## XDH (Xanthine dehydrogenase/oxidase) in Homo sapiens

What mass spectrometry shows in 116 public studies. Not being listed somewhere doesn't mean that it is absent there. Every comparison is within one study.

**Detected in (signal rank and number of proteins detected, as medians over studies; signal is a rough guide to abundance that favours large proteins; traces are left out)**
breast milk	no. 21 of 270 (2 studies, 16 to 26)
feces	no. 110 of 610 (1 study)
patient-derived tumoroids	no. 570 of 6600 (1 study)
metastatic pancreatic ductal adenocarcinoma tumor	no. 620 of 7000 (1 study)
bile	no. 350 of 2000 (2 studies, 220 to 490)
hepatocytes	no. 480 of 3500 (7 studies, 310 to 920)
cultured breast cell line	no. 710 of 6900 (1 study)
urothelial cells	no. 750 of 7500 (1 study)
liver	no. 600 of 4700 (19 studies, middle half 500 to 770)
urothelial cells (Homo sapiens with BK polyomavirus)	no. 780 of 7500 (1 study)
primary hepatocytes	no. 640 of 4900 (3 studies, 520 to 950)
choroid plexus organoids	no. 760 of 6300 (1 study)
OKF6/TERT1 cells	no. 660 of 4100 (1 study)
adrenal gland	no. 840 of 6300 (1 study)
ileum	no. 660 of 3500 (1 study)
ocular surface	no. 440 of 1600 (1 study)
tear fluid	no. 610 of 2700 (6 studies, 290 to 1400)
jejunal enterocytes	no. 950 of 6200 (1 study)
ileal surface epithelium	no. 420 of 1100 (1 study)
jejunal mucosa	no. 1100 of 6400 (1 study)
small intestine epithelium	no. 420 of 890 (1 study)
mammary xenograft tumor (Homo sapiens with Mus musculus)	no. 1600 of 8300 (1 study)
organotypic epidermis	no. 1500 of 6700 (1 study)
low-grade serous ovarian cancer cells	no. 1100 of 3400 (1 study)
ovarian carcinoma	no. 1300 of 4400 (1 study)
duodenum	no. 750 of 1500 (1 study)
liver spheroids	no. 1500 of 5900 (1 study)
N/TERT keratinocytes	no. 1400 of 4700 (1 study)
saliva	no. 650 of 1000 (1 study)
hepatocyte spheroids	no. 1100 of 3200 (3 studies, 900 to 1500)
intestinal organoid monolayers (Homo sapiens with microbial community)	no. 1700 of 6300 (1 study)
tear fluid and conjunctival cells	no. 720 of 1100 (1 study)
liver microtissues	no. 860 of 1300 (1 study)
intestine	no. 1100 of 2200 (1 study)
MCF10A cells	no. 2200 of 7200 (5 studies, 1300 to 4600)
colon	no. 1500 of 3100 (2 studies, 510 to 2400)
SCC13 cells	no. 1800 of 4400 (1 study)
low-grade serous ovarian carcinoma cell lines	no. 2100 of 5500 (1 study)
NCI-H292 cells	no. 2200 of 6000 (1 study)
HepaRG cells	no. 1400 of 2400 (1 study)
gingival crevicular fluid (Homo sapiens with microbial community)	no. 1500 of 2500 (1 study)
Merkel cell carcinoma xenograft tumor (Homo sapiens with Mus musculus)	no. 3000 of 11000 (1 study)
limbal epithelial stem cells	no. 1900 of 4100 (1 study)
keratinocytes	no. 1900 of 4000 (3 studies, 1800 to 2200)
pheochromocytoma cells	no. 1900 of 3600 (1 study)
kidney tubular epithelial cells	no. 3100 of 9200 (1 study)
skin organoid epidermis	no. 2700 of 7100 (1 study)
SW1463 cells	no. 3200 of 8600 (1 study)
teratoma	no. 2000 of 3400 (1 study)
NCI-H2030 cells	no. 2800 of 6200 (1 study)
transplanted colon organoids	no. 2700 of 4700 (1 study)
pancreas	no. 3200 of 6200 (1 study)
bronchial epithelial cells (Homo sapiens with Severe acute respiratory syndrome-related coronavirus)	no. 3000 of 5400 (1 study)
colon goblet cells	no. 3400 of 6800 (1 study)
colon organoids	no. 3700 of 7400 (1 study)
bronchial epithelial cells	no. 3200 of 5500 (1 study)
bronchial epithelial cells (Homo sapiens with Severe acute respiratory syndrome coronavirus 2)	no. 3300 of 5400 (1 study)
EBC-1 cells	no. 3800 of 7100 (1 study)
renal proximal tubular epithelial cells	no. 4100 of 7500 (1 study)
HaCaT cells (Homo sapiens with Human alphaherpesvirus 1)	no. 3900 of 6600 (1 study)
colon mucosa	no. 3400 of 4900 (1 study)
HaCaT cells	no. 4200 of 7500 (2 studies, 3900 to 4500)
exocrine pancreas parenchyma	no. 3800 of 5900 (1 study)
lung	no. 4700 of 8800 (1 study)
melanoma	no. 4300 of 7300 (1 study)
SCaBER cells	no. 3800 of 5400 (1 study)
renal proximal tubular epithelial cells (Homo sapiens with BK polyomavirus)	no. 4500 of 7500 (1 study)
SUM159PT cells	no. 4300 of 6400 (1 study)
SW1990 cells	no. 4500 of 7000 (1 study)
colorectal tumor	no. 4900 of 8000 (2 studies, 4100 to 5700)
liver metastasis	no. 4700 of 7000 (1 study)

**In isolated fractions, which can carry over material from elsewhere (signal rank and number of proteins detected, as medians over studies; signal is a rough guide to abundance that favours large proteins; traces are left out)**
milk, extracellular vesicles	no. 10 of 140 (1 study)
breast milk, milk serum	no. 12 of 200 (1 study)
liver, low-speed pellet	no. 280 of 3600 (1 study)
liver, RIPA-soluble fraction	no. 220 of 2200 (1 study)
IMR-90 cells, soluble fraction	no. 390 of 7100 (1 study)
liver, microsomes	no. 510 of 3800 (1 study)
blood serum, depleted of abundant proteins	no. 320 of 1200 (1 study)
amniotic fluid, extracellular vesicles	no. 640 of 3400 (1 study)

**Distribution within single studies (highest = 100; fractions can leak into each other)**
HCC1937 cells 100, HCC1954 cells 75, HCC1187 cells 54, BT-549 cells 30, down to MCF7 cells 20
SUM149PT cells 100, HCC1143 cells 55, BT-20 cells 54, HCC38 cells 34, down to CAL-51 cells 22
hepatocytes 100
NCI-H2030 cells 100, SK-MEL-2 cells 1

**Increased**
COVID-19 patients vs healthy controls [high-abundance-protein-depleted serum from adult humans]: 1.4-fold (n=7)
differentiated cells vs stem cells [differentiated epithelial cells of human colon organoids grown in vitro vs stem cells of human colon organoids grown in vitro]: 2.2-fold (n=3)
neoplastic parenchyma vs histologically healthy acinar parenchyma [microdissected parenchymal regions of pancreas from pancreatic ductal adenocarcinoma patients]: 1.5-fold (n=9)
Inflachromene (5 days) vs untreated [proliferative early-passage human IMR90 lung fibroblasts]: 3.3-fold (n=3)
serum starvation (0.01% FBS, 1 day) vs complete medium [proliferative early-passage human IMR90 lung fibroblasts]: 2-fold (n=3)
basal-out suspension culture vs Matrigel culture, both in differentiation medium for 6 days [human jejunal enteroids derived from adult stem cells]: 14-fold (n=4)
apical-out suspension culture vs Matrigel culture, both in differentiation medium for 6 days [human jejunal enteroids derived from adult stem cells]: 19-fold (n=4)

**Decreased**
term vs second trimester gestation [extracellular vesicles isolated from human amniotic fluid]: 4.2-fold (n=6)
triple-negative breast tumor vs matched adjacent non-tumor tissue [surgically resected breast tissue from patients with triple-negative breast cancer]: 2.3-fold (n=9)
colorectal cancer tumor vs adjacent normal tissue [colon tissue from colorectal cancer patients]: 2.5-fold (n=45)
gefitinib-resistant HCC827/GR vs parental HCC827 [human HCC827 lung adenocarcinoma cells]: quantified only in HCC827 parental (n=3)
ulcer edge vs paired non-involved tissue [ileal biopsies from patients with Crohn's disease]: 2-fold (n=8)
hepatocellular carcinoma tumor vs adjacent non-tumor tissue [liver tissue from patients with hepatocellular carcinoma]: 6.8-fold (n=124)
hepatocellular carcinoma tumor vs matched adjacent non-tumor tissue [liver tissue of hepatocellular carcinoma patients]: 4.4-fold (n=8)
lymphocyte-rich hepatocellular carcinoma vs adjacent normal tissue [formalin-fixed paraffin-embedded liver tissue from patients with hepatocellular carcinoma]: 2.9-fold (n=13)
hepatocellular carcinoma tumor vs adjacent non-tumorous liver [immune cell-depleted cell pellets (tumor, hepatocyte and stromal cells) from liver tissue of patients with hepatocellular carcinoma]: 22-fold (n=29)
severe alcohol-related hepatitis vs healthy liver [RIPA-soluble protein fraction of human liver tissue]: 3.9-fold (n=11)
severe alcohol-related hepatitis vs alcohol-related cirrhosis [RIPA-soluble protein fraction of human liver tissue]: 2.9-fold (n=12)
squamous cell carcinoma vs adenocarcinoma [early-stage non-small cell lung cancer tumours]: 1.6-fold (n=32)
large cell neuroendocrine carcinoma vs adenocarcinoma [early-stage non-small cell lung cancer tumours]: 2.2-fold (n=10)
TGF-β1 (10 days) vs untreated [human MCF10A cells]: 2.4-fold (n=2)
MZ1-resistant vs parental [human SUM159 breast cancer cells]: 2.6-fold (n=4)

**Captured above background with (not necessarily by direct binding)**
HA-tagged wild-type ClC-5 pull-down vs control pull-down [anti-HA pull-downs from human renal proximal tubule epithelial cells with CLCN5 deleted]: 3.3-fold (n=3)

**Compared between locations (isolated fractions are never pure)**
hepatic stellate cells vs hepatocytes [Homo sapiens]: quantified only in Hepatocytes (n=3)
liver sinusoidal endothelial cells vs hepatocytes [Homo sapiens]: quantified only in Hepatocytes (n=3)